== purE – N5-carboxyaminoimidazole ribonucleotide mutase in Staphylococcus aureus ==

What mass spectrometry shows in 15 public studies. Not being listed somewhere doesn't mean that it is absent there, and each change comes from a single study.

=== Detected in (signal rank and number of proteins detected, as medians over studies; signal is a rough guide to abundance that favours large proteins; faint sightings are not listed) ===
- cultured cells; rank 510 of 1500 (12 studies, middle half 340 to 730)

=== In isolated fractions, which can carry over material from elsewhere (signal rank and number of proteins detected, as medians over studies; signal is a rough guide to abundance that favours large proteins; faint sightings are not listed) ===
- cultured cells, culture medium; rank 240 of 1400 (1 study)

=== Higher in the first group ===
- ciprofloxacin-resistant Staphylococcus aureus (strain NCTC 8325 background) | A549 cell infection environment vs TSB medium | 17-fold (n=3)
- ciprofloxacin-sensitive Staphylococcus aureus (strain NCTC 8325 background) | A549 cell infection environment vs TSB medium | 9.9-fold (n=3)
- Staphylococcus aureus USA300 JE2 strains grown in Mueller-Hinton broth | monensin-resistant mutant 1 vs susceptible parent strain | 5.6-fold (n=2)
- Staphylococcus aureus USA300 JE2 strains grown in Mueller-Hinton broth | monensin-resistant mutant 2 vs susceptible parent strain | 2.5-fold (n=2)
- Staphylococcus aureus USA300 JE2 strains grown in Mueller-Hinton broth | monensin-resistant mutant 3 vs susceptible parent strain | 2.3-fold (n=2)
- Staphylococcus aureus USA300 JE2 strains grown in Mueller-Hinton broth | monensin-resistant mutant 4 vs susceptible parent strain | 2.6-fold (n=2)
- secreted proteins from Staphylococcus aureus USA300 LAC cultures grown in TSB | 6 h vs 3 h of growth | 2.7-fold (n=4)
- secreted proteins from Staphylococcus aureus USA300 LAC cultures grown in TSB | 16 h vs 3 h of growth | 2.1-fold (n=4)
- Staphylococcus aureus JE2 (MRSA) cultures grown on agar | growth on bovine serum vs growth on BHI | 23-fold (n=5)
- Staphylococcus aureus JE2 (MRSA) cultures grown on agar | growth in milk vs growth on BHI | 1.9-fold (n=5)

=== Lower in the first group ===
- Staphylococcus aureus strain BPH2760 cultured cells | pooled human serum (2 h) vs RPMI 1640 medium (2 h) | 1.8-fold (n=6)
- Staphylococcus aureus strain BPH2819 cultured cells | pooled human serum (2 h) vs RPMI 1640 medium (2 h) | 7.9-fold (n=6)
- Staphylococcus aureus NCTC 8325 cultures in exponential growth phase | 3.13 µM I16 vs DMSO, exponential phase | 1.9-fold (n=3)
- Staphylococcus aureus USA300 LAC wild-type cells grown in TSB | 500 µM 2,2-dipyridyl (6 h) vs untreated | 3.8-fold (n=3)
- Staphylococcus aureus JE2 (MRSA) cultures grown on agar | growth in milk vs growth on bovine serum | 11-fold (n=5)